Bacteroides thetaiotaomicron tpx (Thiol peroxidase) [Q8A845]

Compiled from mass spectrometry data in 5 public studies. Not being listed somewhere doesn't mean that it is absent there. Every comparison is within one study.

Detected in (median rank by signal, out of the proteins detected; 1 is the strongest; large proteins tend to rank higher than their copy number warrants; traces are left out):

cultured cells (Bacteroides thetaiotaomicron with Agathobacter rectalis): rank 6 of 2000 (1 study)
cultured cells: rank 24 of 1900 (4 studies, 7 to 41)

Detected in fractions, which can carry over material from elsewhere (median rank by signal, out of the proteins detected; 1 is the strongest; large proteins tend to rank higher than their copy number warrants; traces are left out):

cultured cells, membranes: rank 650 of 3200 (1 study)

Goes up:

BT1221 (G6PDH) deletion vs wild type [whole cells of Bacteroides thetaiotaomicron VPI-5482]: 1.9-fold (n=6)